# Staphylococcus aureus kidney abscess versus surrounding cortex in mice, 4 days post infection (rows 1–250 of 501)

In mice infected systemically with Staphylococcus aureus, kidney abscesses form as bacterial communities surrounded by recruited immune cells. Here the abscess community and renal cortex away from the lesions, both taken from infected kidneys at 4 days, were sampled from sections by microLESA and compared by label-free LC-MS/MS. Because the two regions differ in which cells they contain, the comparison largely reflects cell composition rather than regulation within one cell type.

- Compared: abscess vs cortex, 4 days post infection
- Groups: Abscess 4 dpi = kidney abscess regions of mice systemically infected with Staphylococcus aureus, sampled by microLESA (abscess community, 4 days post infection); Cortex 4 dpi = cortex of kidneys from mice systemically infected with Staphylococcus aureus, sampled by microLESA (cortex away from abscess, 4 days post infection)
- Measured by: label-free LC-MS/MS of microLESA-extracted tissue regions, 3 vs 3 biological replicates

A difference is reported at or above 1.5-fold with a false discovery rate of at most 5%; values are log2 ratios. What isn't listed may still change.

Of 1648 proteins tested, 240 were higher and 261 lower in “Abscess 4 dpi” than in “Cortex 4 dpi”.

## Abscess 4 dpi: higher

| gene name | description | log2 fold change | same direction in | q |
| --- | --- | --- | --- | --- |
| Arg1 | Arginase-1 | +7.4 | 3/3 | 0.0005 |
| S100a9 | Protein S100-A9 | +6.1 | 2/2 | 0.02 |
| Anxa1 | Annexin A1 | +5.7 | 3/3 | 0.003 |
| Hcls1 | Hematopoietic lineage cell-specific protein | +5.3 | 3/3 | 0.001 |
| Fth1 | Ferritin heavy chain | +4.6 | 3/3 | 0.002 |
| G6pdx | Glucose-6-phosphate 1-dehydrogenase X | +4.6 | 3/3 | 0.002 |
| Ptpn6 | Tyrosine-protein phosphatase non-receptor type 6 | +4.5 | 3/3 | 0.004 |
| F13a1 | Coagulation factor XIII A chain | +4.5 | 2/2 | 0.002 |
| Coro1a | Coronin-1A | +4.5 | 2/2 | 0.004 |
| Ckap4 | Cytoskeleton-associated protein 4 | +4.4 | 3/3 | 0.001 |
| Pygl | Glycogen phosphorylase, liver form | +4.4 | 3/3 | 0.004 |
| Gbp2 | Guanylate-binding protein 2 | +4.2 | 3/3 | 0.002 |
| Rhog | Rho-related GTP-binding protein RhoG | +4.1 | 2/2 | 0.002 |
| Lbr | Delta(14)-sterol reductase LBR | +4.0 | 3/3 | 0.003 |
| Lcp1 | Plastin-2 | +3.9 | 3/3 | 0.002 |
| Gda | Guanine deaminase | +3.8 | 2/2 | 0.004 |
| Arhgdib | Rho GDP-dissociation inhibitor 2 | +3.8 | 2/2 | 0.02 |
| Lrrfip1 | Leucine-rich repeat flightless-interacting protein 1 | +3.8 | 3/3 | 0.004 |
| Hmgb2 | High mobility group protein B2 | +3.8 | 3/3 | 0.005 |
| Ltf | Lactotransferrin | +3.5 | 2/2 | 0.002 |
| Lsp1 | Lymphocyte-specific protein 1 | +3.4 | 3/3 | 0.01 |
| Tgfbi | Transforming growth factor-beta-induced protein ig-h3 | +3.4 | 3/3 | 0.002 |
| Basp1 | Brain acid soluble protein 1 | +3.3 | 3/3 | 0.006 |
| Plec | Plectin | +3.3 | 3/3 | 0.01 |
| Lta4h | Leukotriene A-4 hydrolase | +3.3 | 3/3 | 0.006 |
| Col1a1 | Collagen alpha-1(I) chain | +3.3 | 2/2 | 0.004 |
| Iigp1 | Interferon-inducible GTPase 1 | +3.2 | 2/2 | 0.004 |
| Serpinb1a | Leukocyte elastase inhibitor A | +3.2 | 3/3 | 0.006 |
| Vasp | Vasodilator-stimulated phosphoprotein | +3.1 | 3/3 | 0.003 |
| Samhd1 | Deoxynucleoside triphosphate triphosphohydrolase SAMHD1 | +3.0 | 3/3 | 0.002 |
| Cd44 | CD44 antigen | +2.9 | 2/2 | 0.008 |
| Cyrib | CYFIP-related Rac1 interactor B | +2.8 | 3/3 | 0.005 |
| Igtp | Immunity-related GTPase family M protein 3 | +2.8 | 2/2 | 0.01 |
| Marcksl1 | MARCKS-related protein | +2.8 | 3/3 | 0.002 |
| H1-1 | Histone H1.1 | +2.8 | 3/3 | 0.004 |
| Cap1 | Adenylyl cyclase-associated protein 1 | +2.7 | 3/3 | 0.002 |
| Marcks | Myristoylated alanine-rich C-kinase substrate | +2.7 | 3/3 | 0.002 |
| Tcirg1 | V-type proton ATPase subunit a | +2.6 | 2/2 | 0.009 |
| Stat1 | Signal transducer and activator of transcription 1 | +2.6 | 3/3 | 0.004 |
| Xdh | Xanthine dehydrogenase/oxidase | +2.5 | 3/3 | 0.004 |
| Hspb1 | Heat shock protein beta-1 | +2.5 | 3/3 | 0.01 |
| Tmsb4x | Thymosin beta-4 | +2.5 | 3/3 | 0.002 |
| Anxa2 | Annexin A2 | +2.5 | 3/3 | 0.005 |
| Smc3 | Structural maintenance of chromosomes protein 3 | +2.4 | 3/3 | 0.03 |
| Pkm | Pyruvate kinase PKM | +2.3 | 3/3 | 0.003 |
| Rac2 | Ras-related C3 botulinum toxin substrate 2 | +2.3 | 3/3 | 0.004 |
| Pyhin1 | Pyrin and HIN domain-containing protein 1 | +2.3 | 2/2 | 0.01 |
| Ostf1 | Osteoclast-stimulating factor 1 | +2.3 | 2/2 | 0.03 |
| Stxbp2 | Syntaxin-binding protein 2 | +2.3 | 2/2 | 0.01 |
| Bin2 | Bridging integrator 2 | +2.2 | 2/2 | 0.02 |
| Pfn1 | Profilin-1 | +2.2 | 3/3 | 0.002 |
| Arpc1b | Actin-related protein 2/3 complex subunit 1B | +2.2 | 3/3 | 0.003 |
| Anxa3 | Annexin A3 | +2.2 | 3/3 | 0.004 |
| Gvin1 | Interferon-induced very large GTPase 1 | +2.2 | 2/2 | 0.03 |
| Capn1 | Calpain-1 catalytic subunit | +2.2 | 3/3 | 0.004 |
| Vim | Vimentin | +2.2 | 3/3 | 0.004 |
| Capza1 | F-actin-capping protein subunit alpha-1 | +2.1 | 3/3 | 0.005 |
| Chil3 | Chitinase-like protein 3 | +2.1 | 3/3 | 0.005 |
| Smc1a | Structural maintenance of chromosomes protein 1A | +2.1 | 3/3 | 0.03 |
| Sdcbp | Syntenin-1 | +2.1 | 3/3 | 0.009 |
| Cpne3 | Copine-3 | +2.1 | 3/3 | 0.02 |
| Capg | Macrophage-capping protein | +2.1 | 3/3 | 0.005 |
| Ranbp2 | E3 SUMO-protein ligase RanBP2 | +2.0 | 2/2 | 0.03 |
| Sh3bgrl | Adapter Sh3bgrl | +2.0 | 2/2 | 0.03 |
| H2ac6/Hist1h2ap/Hist1h2an/… | Histone H2A type 1-C | +2.0 | 3/3 | 0.003 |
| Flii | Protein flightless-1 homolog | +1.9 | 3/3 | 0.01 |
| Dbnl | Drebrin-like protein | +1.9 | 3/3 | 0.005 |
| Glrx | Glutaredoxin-1 | +1.9 | 3/3 | 0.008 |
| Nucb2 | Nucleobindin-2 | +1.9 | 2/2 | 0.05 |
| Zbp1 | Z-DNA-binding protein 1 | +1.9 | 2/2 | 0.03 |
| Pgd | 6-phosphogluconate dehydrogenase, decarboxylating | +1.9 | 3/3 | 0.01 |
| Dstn | Destrin | +1.9 | 3/3 | 0.006 |
| Rab8b | Ras-related protein Rab-8B | +1.8 | 3/3 | 0.007 |

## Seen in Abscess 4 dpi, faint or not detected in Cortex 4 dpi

| gene | protein name | matched species | replicates detected |
| --- | --- | --- | --- |
| ACR79_12595 | MAP domain-containing protein | Staphylococcus aureus | 3/3 |
| Ncf1 | Neutrophil cytosol factor 1 | Mus musculus | 3/3 |
| Apobr | Apolipoprotein B receptor | Mus musculus | 3/3 |
| Cstdc4 | Cystatin domain containing 4 | Mus musculus | 3/3 |
| Hmox1 | Heme oxygenase 1 | Mus musculus | 3/3 |
| Saa3 | Serum amyloid A-3 protein | Mus musculus | 3/3 |
| tuf | Elongation factor Tu | Staphylococcus aureus | 3/3 |
| Cd177 | CD177 antigen | Mus musculus | 3/3 |
| emp | Extracellular matrix protein-binding protein emp | Staphylococcus aureus | 3/3 |
| S100a6 | Protein S100-A6 | Mus musculus | 3/3 |
| Pram1 | PML-RARA-regulated adapter molecule 1 | Mus musculus | 3/3 |
| Itgam | Integrin alpha-M | Mus musculus | 3/3 |
| Fermt3 | Fermitin family homolog 3 | Mus musculus | 3/3 |
| Stfa2 | Stefin-2 | Mus musculus | 3/3 |
| ahpC | Alkyl hydroperoxide reductase C | Staphylococcus aureus | 3/3 |
| pflB | Formate acetyltransferase | Staphylococcus aureus | 3/3 |
| Ptprc | Receptor-type tyrosine-protein phosphatase C | Mus musculus | 3/3 |
| Myo1f | Unconventional myosin-If | Mus musculus | 3/3 |
| Fmnl1 | Formin-like protein 1 | Mus musculus | 3/3 |
| Ncf4 | Neutrophil cytosol factor 4 | Mus musculus | 3/3 |
| Atad2b | ATPase family, AAA domain containing 2B | Mus musculus | 3/3 |
| Elane | Neutrophil elastase | Mus musculus | 3/3 |
| Syne1 | Nesprin-1 | Mus musculus | 3/3 |
| Fcer1g | High affinity immunoglobulin epsilon receptor subunit gamma | Mus musculus | 3/3 |
| Rcsd1 | CapZ-interacting protein | Mus musculus | 3/3 |
| Dhrs7 | Dehydrogenase/reductase SDR family member 7 | Mus musculus | 3/3 |
| Nos2 | Nitric oxide synthase, inducible | Mus musculus | 3/3 |
| Gmfg | Glia maturation factor gamma | Mus musculus | 3/3 |
| Hck | Tyrosine-protein kinase HCK | Mus musculus | 3/3 |
| Coro1b | Coronin-1B | Mus musculus | 3/3 |
| Gyg1 | Glycogenin-1 | Mus musculus | 3/3 |
| Syk | Tyrosine-protein kinase SYK | Mus musculus | 3/3 |
| Slfn1 | Schlafen family member 1 | Mus musculus | 3/3 |
| Cybb | NADPH oxidase 2 | Mus musculus | 3/3 |
| C5ar1 | C5a anaphylatoxin chemotactic receptor 1 | Mus musculus | 3/3 |
| Arhgef1 | Rho guanine nucleotide exchange factor 1 | Mus musculus | 3/3 |
| Vav1 | Proto-oncogene vav | Mus musculus | 3/3 |
| Tnc | Tenascin | Mus musculus | 3/3 |
| Aprt | Adenine phosphoribosyltransferase | Mus musculus | 3/3 |
| fda | Fructose-bisphosphate aldolase class 1 | Staphylococcus aureus | 3/3 |
| Pnkp | Bifunctional polynucleotide phosphatase/kinase | Mus musculus | 3/3 |
| Il16 | Pro-interleukin-16 | Mus musculus | 3/3 |
| Arrb2 | Beta-arrestin-2 | Mus musculus | 3/3 |
| Lrch4 | Leucine-rich repeat and calponin homology domain-containing protein 4 | Mus musculus | 3/3 |
| Snx18 | Sorting nexin-18 | Mus musculus | 3/3 |
| Cpne1 | Copine-1 | Mus musculus | 3/3 |
| Stk4 | Serine/threonine-protein kinase 4 | Mus musculus | 3/3 |
| Glipr2 | Golgi-associated plant pathogenesis-related protein 1 | Mus musculus | 3/3 |
| Nans | N-acetylneuraminate-9-phosphate synthase | Mus musculus | 3/3 |
| Il1rn | Interleukin-1 receptor antagonist protein | Mus musculus | 3/3 |
| Cdv3 | Protein CDV3 | Mus musculus | 3/3 |
| Ctsg | Cathepsin G | Mus musculus | 3/3 |
| Rcc2 | Protein RCC2 | Mus musculus | 3/3 |
| Fcgr2 | Low affinity immunoglobulin gamma Fc region receptor II | Mus musculus | 3/3 |
| Ifitm3 | Interferon-induced transmembrane protein 3 | Mus musculus | 3/3 |
| Rab32 | Ras-related protein Rab-32 | Mus musculus | 3/3 |
| Padi4 | Protein-arginine deiminase type-4 | Mus musculus | 3/3 |
| Fpr2 | Formyl peptide receptor 2 | Mus musculus | 3/3 |
| butA | Diacetyl reductase [(S)-acetoin forming] | Staphylococcus aureus | 3/3 |
| Golm1 | Golgi membrane protein 1 | Mus musculus | 3/3 |
| Ctsb | Cathepsin B | Mus musculus | 3/3 |
| Plin2 | Perilipin-2 | Mus musculus | 3/3 |
| Parvg | Gamma-parvin | Mus musculus | 3/3 |
| Ssr1 | Translocon-associated protein subunit alpha | Mus musculus | 3/3 |
| Dock2 | Dedicator of cytokinesis protein 2 | Mus musculus | 3/3 |
| Ptpn1 | Tyrosine-protein phosphatase non-receptor type 1 | Mus musculus | 3/3 |
| Cbl | E3 ubiquitin-protein ligase CBL | Mus musculus | 3/3 |
| Il1b | Interleukin-1 beta | Mus musculus | 3/3 |
| Pfkl | ATP-dependent 6-phosphofructokinase, liver type | Mus musculus | 3/3 |
| Myo1g | Unconventional myosin-Ig | Mus musculus | 3/3 |
| Ada | Adenosine deaminase | Mus musculus | 3/3 |
| Lyn | Tyrosine-protein kinase Lyn | Mus musculus | 3/3 |
| Skap2 | Src kinase-associated phosphoprotein 2 | Mus musculus | 3/3 |
| Celf2 | CUGBP Elav-like family member 2 | Mus musculus | 3/3 |

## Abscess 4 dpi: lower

| gene | description | organism | log2 fold change | same direction in | q |
| --- | --- | --- | --- | --- | --- |
| Acss1 | Acetyl-coenzyme A synthetase 2-like, mitochondrial | Mus musculus | -5.2 | 2/2 | 0.001 |
| Atp1b1 | Sodium/potassium-transporting ATPase subunit beta-1 | Mus musculus | -5.0 | 3/3 | 0.0005 |
| Pdzk1 | Na(+)/H(+) exchange regulatory cofactor NHE-RF3 | Mus musculus | -4.2 | 3/3 | 0.001 |
| Gsta1/Gsta2 | Glutathione S-transferase A1 | Mus musculus | -3.7 | 3/3 | 0.001 |
| Asl | Argininosuccinate lyase | Mus musculus | -3.5 | 3/3 | 0.004 |
| Glyat | Glycine N-acyltransferase | Mus musculus | -3.5 | 3/3 | 0.001 |
| Pdzk1ip1 | PDZK1-interacting protein 1 | Mus musculus | -3.5 | 3/3 | 0.003 |
| Slc27a2 | Long-chain fatty acid transport protein 2 | Mus musculus | -3.4 | 3/3 | 0.002 |
| Clybl | Citramalyl-CoA lyase, mitochondrial | Mus musculus | -3.4 | 3/3 | 0.002 |
| Ndufs1 | NADH-ubiquinone oxidoreductase 75 kDa subunit, mitochondrial | Mus musculus | -3.3 | 3/3 | 0.001 |
| Atp6v0a4 | V-type proton ATPase 116 kDa subunit a 4 | Mus musculus | -3.2 | 2/2 | 0.004 |
| Aass | Alpha-aminoadipic semialdehyde synthase, mitochondrial | Mus musculus | -3.0 | 2/2 | 0.005 |
| Pck1 | Phosphoenolpyruvate carboxykinase, cytosolic [GTP] | Mus musculus | -3.0 | 3/3 | 0.004 |
| Keg1 | Glycine N-acyltransferase-like protein Keg1 | Mus musculus | -2.9 | 3/3 | 0.002 |
| Fahd2a | Oxaloacetate tautomerase Fahd2a, mitochondrial | Mus musculus | -2.8 | 2/2 | 0.006 |
| Sdhb | Succinate dehydrogenase [ubiquinone] iron-sulfur subunit, mitochondrial | Mus musculus | -2.8 | 3/3 | 0.004 |
| Anpep | Aminopeptidase N | Mus musculus | -2.7 | 3/3 | 0.003 |
| Hadh | Hydroxyacyl-coenzyme A dehydrogenase, mitochondrial | Mus musculus | -2.7 | 3/3 | 0.002 |
| Pcca | Propionyl-CoA carboxylase alpha chain, mitochondrial | Mus musculus | -2.7 | 3/3 | 0.002 |
| Atp5po | ATP synthase peripheral stalk subunit OSCP, mitochondrial | Mus musculus | -2.7 | 3/3 | 0.004 |
| Slc4a4 | Electrogenic sodium bicarbonate cotransporter 1 | Mus musculus | -2.7 | 3/3 | 0.004 |
| Ivd | Isovaleryl-CoA dehydrogenase, mitochondrial | Mus musculus | -2.7 | 3/3 | 0.002 |
| Decr1 | 2,4-dienoyl-CoA reductase [(3E)-enoyl-CoA-producing], mitochondrial | Mus musculus | -2.7 | 3/3 | 0.002 |
| Atp5f1c | ATP synthase F(1) complex subunit gamma, mitochondrial | Mus musculus | -2.6 | 3/3 | 0.008 |
| Pc | Pyruvate carboxylase, mitochondrial | Mus musculus | -2.6 | 3/3 | 0.002 |
| Sdha | Succinate dehydrogenase [ubiquinone] flavoprotein subunit, mitochondrial | Mus musculus | -2.5 | 3/3 | 0.002 |
| Ephx2 | Bifunctional epoxide hydrolase 2 | Mus musculus | -2.5 | 3/3 | 0.004 |
| Ech1 | Delta(3,5)-Delta(2,4)-dienoyl-CoA isomerase, mitochondrial | Mus musculus | -2.5 | 3/3 | 0.003 |
| Cryl1 | Lambda-crystallin homolog | Mus musculus | -2.5 | 3/3 | 0.003 |
| Fbp1 | Fructose-1,6-bisphosphatase 1 | Mus musculus | -2.5 | 3/3 | 0.002 |
| Epb41l3 | Band 4.1-like protein 3 | Mus musculus | -2.4 | 3/3 | 0.003 |
| Acadvl | Very long-chain specific acyl-CoA dehydrogenase, mitochondrial | Mus musculus | -2.4 | 3/3 | 0.003 |
| Acads | Short-chain specific acyl-CoA dehydrogenase, mitochondrial | Mus musculus | -2.4 | 3/3 | 0.004 |
| Bphl | Serine hydrolase BPHL | Mus musculus | -2.4 | 3/3 | 0.003 |
| Pccb | Propionyl-CoA carboxylase beta chain, mitochondrial | Mus musculus | -2.4 | 3/3 | 0.003 |
| Sucla2 | Succinate--CoA ligase [ADP-forming] subunit beta, mitochondrial | Mus musculus | -2.4 | 2/2 | 0.01 |
| Psmb6 | Proteasome subunit beta type-6 | Mus musculus | -2.4 | 3/3 | 0.005 |
| Calb1 | Calbindin | Mus musculus | -2.4 | 3/3 | 0.004 |
| Mmut | Methylmalonyl-CoA mutase, mitochondrial | Mus musculus | -2.3 | 2/2 | 0.01 |
| Etfdh | Electron transfer flavoprotein-ubiquinone oxidoreductase, mitochondrial | Mus musculus | -2.3 | 3/3 | 0.005 |
| Selenbp1/Selenbp2 | Methanethiol oxidase | Mus musculus | -2.3 | 3/3 | 0.004 |
| Sult1d1 | Sulfotransferase 1 family member D1 | Mus musculus | -2.3 | 2/2 | 0.006 |
| Acad9 | Complex I assembly factor ACAD9, mitochondrial | Mus musculus | -2.3 | 2/2 | 0.01 |
| Q91V76 | Ester hydrolase C11orf54 homolog | Mus musculus | -2.3 | 3/3 | 0.004 |
| Tkfc | Triokinase/FMN cyclase | Mus musculus | -2.3 | 3/3 | 0.004 |
| Acsl1 | Long-chain-fatty-acid--CoA ligase 1 | Mus musculus | -2.3 | 3/3 | 0.004 |
| Ndufb8 | NADH dehydrogenase [ubiquinone] 1 beta subcomplex subunit 8, mitochondrial | Mus musculus | -2.3 | 3/3 | 0.007 |
| Sord | Sorbitol dehydrogenase | Mus musculus | -2.2 | 3/3 | 0.004 |
| Hmgcl | Hydroxymethylglutaryl-CoA lyase, mitochondrial | Mus musculus | -2.2 | 2/2 | 0.01 |
| Acadm | Medium-chain specific acyl-CoA dehydrogenase, mitochondrial | Mus musculus | -2.2 | 3/3 | 0.002 |
| Mccc2 | Methylcrotonoyl-CoA carboxylase beta chain, mitochondrial | Mus musculus | -2.2 | 3/3 | 0.03 |
| Timm13 | Mitochondrial import inner membrane translocase subunit Tim13 | Mus musculus | -2.2 | 3/3 | 0.005 |
| Gpd1 | Glycerol-3-phosphate dehydrogenase [NAD(+)], cytoplasmic | Mus musculus | -2.2 | 3/3 | 0.004 |
| Aco1 | Cytoplasmic aconitate hydratase | Mus musculus | -2.2 | 3/3 | 0.005 |
| Slc4a1 | Band 3 anion transport protein | Mus musculus | -2.2 | 2/2 | 0.01 |
| Tst | Thiosulfate sulfurtransferase | Mus musculus | -2.2 | 3/3 | 0.004 |
| Aldob | Fructose-bisphosphate aldolase B | Mus musculus | -2.2 | 3/3 | 0.004 |
| Ethe1 | Persulfide dioxygenase ETHE1, mitochondrial | Mus musculus | -2.2 | 2/2 | 0.05 |
| Glud1 | Glutamate dehydrogenase 1, mitochondrial | Mus musculus | -2.2 | 3/3 | 0.003 |
| Acsm2 | Acyl-coenzyme A synthetase ACSM2, mitochondrial | Mus musculus | -2.1 | 3/3 | 0.003 |
| Ckmt1 | Creatine kinase U-type, mitochondrial | Mus musculus | -2.1 | 3/3 | 0.008 |
| Pecr | Peroxisomal trans-2-enoyl-CoA reductase | Mus musculus | -2.1 | 3/3 | 0.004 |
| Ppa2 | Inorganic pyrophosphatase 2, mitochondrial | Mus musculus | -2.1 | 3/3 | 0.004 |
| Qdpr | Dihydropteridine reductase | Mus musculus | -2.1 | 3/3 | 0.008 |
| Gclc | Glutamate--cysteine ligase catalytic subunit | Mus musculus | -2.1 | 3/3 | 0.005 |
| Cobll1 | Cordon-bleu protein-like 1 | Mus musculus | -2.1 | 3/3 | 0.02 |
| Oxct1 | Succinyl-CoA:3-ketoacid coenzyme A transferase 1, mitochondrial | Mus musculus | -2.1 | 3/3 | 0.005 |
| Aldh5a1 | Succinate-semialdehyde dehydrogenase, mitochondrial | Mus musculus | -2.1 | 2/2 | 0.02 |
| Vil1 | Villin-1 | Mus musculus | -2.1 | 3/3 | 0.003 |
| Sfxn1 | Sideroflexin-1 | Mus musculus | -2.1 | 3/3 | 0.01 |
| Fabp3 | Fatty acid-binding protein, heart | Mus musculus | -2.1 | 3/3 | 0.005 |
| Uqcr10 | Cytochrome b-c1 complex subunit 9 | Mus musculus | -2.1 | 3/3 | 0.004 |
| Aldh6a1 | Methylmalonate-semialdehyde/malonate-semialdehyde dehydrogenase [acylating], mitochondrial | Mus musculus | -2.1 | 3/3 | 0.008 |
| dnaK | Chaperone protein DnaK | Staphylococcus aureus | -2.1 | 3/3 | 0.008 |

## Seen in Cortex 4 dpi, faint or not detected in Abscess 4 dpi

| symbol | description | replicates detected |
| --- | --- | --- |
| Hsdl2 | Hydroxysteroid dehydrogenase-like protein 2 | 3/3 |
| Bcam | Basal cell adhesion molecule | 3/3 |
| Vnn1 | Pantetheinase | 3/3 |
| Btf3l4 | Transcription factor BTF3 homolog 4 | 3/3 |
| Hmgcs2 | Hydroxymethylglutaryl-CoA synthase, mitochondrial | 3/3 |
| Gstt2 | Glutathione S-transferase theta-2 | 3/3 |
| Hsd17b8 | (3R)-3-hydroxyacyl-CoA dehydrogenase | 3/3 |
| Npl | N-acetylneuraminate lyase | 3/3 |
| Nfs1 | Cysteine desulfurase | 3/3 |
| Slc12a1 | Solute carrier family 12 member 1 | 3/3 |
| Aspa | Aspartoacylase | 3/3 |
| Pah | Phenylalanine-4-hydroxylase | 3/3 |
| Thnsl2 | Threonine synthase-like 2 | 3/3 |
| Fech | Ferrochelatase, mitochondrial | 3/3 |
| Mpc2 | Mitochondrial pyruvate carrier 2 | 3/3 |
| Cyp4a14 | Cytochrome P450 4A14 | 3/3 |
| Cbr4 | 3-oxoacyl-[acyl-carrier-protein] reductase | 3/3 |
| Aldh1a1 | Aldehyde dehydrogenase 1A1 | 3/3 |
| Acp6 | Lysophosphatidic acid phosphatase type 6 | 3/3 |
| Agt | Angiotensinogen | 3/3 |
| Klc4 | Kinesin light chain 4 | 3/3 |
| Ppat | Amidophosphoribosyltransferase | 3/3 |
| Atp6v0d1 | V-type proton ATPase subunit d 1 | 3/3 |
| Kank2 | KN motif and ankyrin repeat domain-containing protein 2 | 3/3 |
| Uqcrq | Cytochrome b-c1 complex subunit 8 | 3/3 |
| Pkp4 | Plakophilin-4 | 3/3 |
| Mpst | 3-mercaptopyruvate sulfurtransferase | 3/3 |
| Fahd1 | Oxaloacetate tautomerase FAHD1, mitochondrial | 3/3 |
| Ugt1a2/Ugt1a1/Ugt1a6/… | UDP-glucuronosyltransferase 1-2 | 3/3 |

Proteins higher in the abscess are typical of neutrophils and macrophages, such as S100-A9, coronin-1A, plastin-2, CD11b (Itgam) and the NADPH oxidase components Cybb and Ncf1, while arginase-1 and heme oxygenase 1 point to activated myeloid cells. Many of the lower proteins are proximal tubule and mitochondrial metabolic enzymes such as PEPCK, Slc27a2, Pdzk1 and succinate dehydrogenase, which reflects replacement of tubular epithelium by the lesion. Staphylococcal proteins including Emp and elongation factor Tu were detected only in the abscess.